Title: Rattus norvegicus Pcyt2 (Ethanolamine-phosphate cytidylyltransferase)

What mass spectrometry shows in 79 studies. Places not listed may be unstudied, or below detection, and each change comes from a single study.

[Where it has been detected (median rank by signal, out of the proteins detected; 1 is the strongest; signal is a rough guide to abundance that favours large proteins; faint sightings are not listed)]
  liver — rank 700 of 3000 (14 studies, middle half 620 to 790)
  left ventricle — rank 1000 of 5400 (1 study)
  lateral septum — rank 890 of 3800 (1 study)
  heart — rank 950 of 4000 (11 studies, middle half 860 to 1100)
  right ventricle — rank 1100 of 5300 (1 study)
  heart left ventricle — rank 970 of 3300 (4 studies, 710 to 1400)
  spermatids — rank 1100 of 4200 (1 study)
  primary hepatocytes — rank 800 of 2200 (1 study)
  cerebellar white matter — rank 1200 of 4900 (1 study)
  trigeminal ganglion — rank 1300 of 4800 (1 study)
  cerebellum molecular layer — rank 1400 of 5100 (1 study)
  oligodendrocyte precursor cells — rank 1200 of 3400 (1 study)
  spermatocytes — rank 1300 of 4300 (1 study)
  C6 cells — rank 750 of 1300 (1 study)
  cultured neuronal cells — rank 1600 of 6300 (1 study)
  INS-1E cells — rank 2100 of 10000 (1 study)
  PC12 cells — rank 1400 of 3600 (3 studies, 860 to 1900)
  nucleus accumbens — rank 1800 of 5900 (2 studies, 1400 to 2200)
  spinal cord — rank 1700 of 5500 (4 studies, 1100 to 3300)
  hippocampus — rank 1600 of 4600 (8 studies, middle half 1500 to 1800)
  medial prefrontal cortex — rank 1600 of 4500 (1 study)
  kidney tubules — rank 1900 of 5900 (1 study)
  kidney — rank 1600 of 4000 (6 studies, 1400 to 2200)
  right atrium — rank 2100 of 5700 (1 study)
  spinal dorsal horn — rank 1100 of 1700 (1 study)
  skeletal muscle — rank 1400 of 2600 (2 studies, 1000 to 1700)
  brain — rank 1600 of 3300 (7 studies, 1200 to 2200)
  neurointermediate lobe of pituitary — rank 2400 of 7400 (2 studies, 1800 to 3100)
  left atrium — rank 2100 of 5600 (1 study)
  cardiomyocytes — rank 1700 of 3500 (4 studies, 680 to 2600)
  cortical neurons — rank 1700 of 3300 (2 studies, 930 to 2600)
  testis — rank 1700 of 3000 (4 studies, 1400 to 1800)
  cardiac fibroblasts — rank 1700 of 2800 (1 study)
  frontal cortex — rank 2500 of 5800 (2 studies)
  NR8383 cells — rank 2600 of 6000 (1 study)
  prostate — rank 2100 of 3900 (1 study)
  INS-1 832/13 cells — rank 1900 of 3200 (1 study)
  neocortex — rank 2000 of 3300 (1 study)
  Sertoli cells — rank 2400 of 4400 (1 study)
  RCS cells — rank 2100 of 3400 (1 study)
  primitive heart tube — rank 3200 of 7100 (1 study)
  medial amygdala — rank 2700 of 4500 (1 study)
  INS-1 cells — rank 3100 of 4600 (1 study)
  heart primordium — rank 3900 of 7200 (1 study)
  submandibular gland — rank 3200 of 4700 (1 study)
  bone marrow mesenchymal stromal cells — rank 4200 of 7300 (1 study)
  lung — rank 4800 of 7600 (2 studies, 2900 to 6600)

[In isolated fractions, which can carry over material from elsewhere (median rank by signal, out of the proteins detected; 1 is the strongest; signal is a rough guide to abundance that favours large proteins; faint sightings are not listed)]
  INS-1E cells, cytoplasm — rank 1200 of 6800 (1 study)

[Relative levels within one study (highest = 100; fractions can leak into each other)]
  right ventricle 100, left ventricle 95, right atrium 32, left atrium 30
  liver 100, heart 45, brain 25, skeletal muscle 24, down to lung 6
  testis 100, kidney 93, skeletal muscle 87, lung 43
  fractions of INS-1E cells: cytoplasm 100, whole 41, nucleus 5

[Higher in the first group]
  3 days of differentiation vs undifferentiated myoblasts — membrane-enriched fraction of rat L6 myoblast cell line differentiated into myotubes — 1.3× (n=3)
  7-day myotubes vs undifferentiated myoblasts — membrane-enriched fraction of rat L6 myoblast cell line differentiated into myotubes — 1.4× (n=3)

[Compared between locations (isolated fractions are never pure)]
  brain vs liver — Rattus norvegicus — 1.8× lower (n=3)
  cytoplasm vs total lysate — Rattus norvegicus INS-1E cells — 1.8× higher (n=3)
  nucleus vs total lysate — Rattus norvegicus INS-1E cells — 6.9× lower (n=3)
  kidney vs lung — Rattus norvegicus — 3.4× higher (n=8, technical repeats)
  kidney vs liver — Rattus norvegicus — 3× lower (n=3)
  tubules vs glomeruli, after ex vivo perifusion — Rattus norvegicus — 13× higher (n=3)
  left atrium vs left ventricle — heart tissue of rats — 3.1× lower (n=3)
  liver vs brain — Rattus norvegicus — 3.8× higher (n=8, technical repeats)
  lung vs kidney — Rattus norvegicus — 2.3× lower (n=4)
  skeletal muscle vs liver, both fresh frozen — Rattus norvegicus — 5.7× lower (n=4)
  right atrium vs right ventricle — heart tissue of rats — 3× lower (n=3)
  testis vs liver, both fresh frozen — Rattus norvegicus — 5.8× lower (n=4)
  testis vs liver — Rattus norvegicus — 2.7× lower (n=3)